## Drosophila melanogaster CBP (Sarcoplasmic calcium-binding protein, isoform B) [M9PHB8]

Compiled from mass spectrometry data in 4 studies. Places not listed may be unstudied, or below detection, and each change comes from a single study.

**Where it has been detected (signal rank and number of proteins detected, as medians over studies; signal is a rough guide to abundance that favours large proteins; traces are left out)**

  S2R+ cells [no. 2100 of 4200 (1 study)]
  midgut [no. 1700 of 2400 (1 study)]
  whole body [no. 2200 of 3100 (1 study)]
  prepupa [no. 3500 of 6900 (1 study)]

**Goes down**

  Virilizer knockdown vs lacZ control knockdown, in Drosophila S2R+ cells: 2.2x (n=4)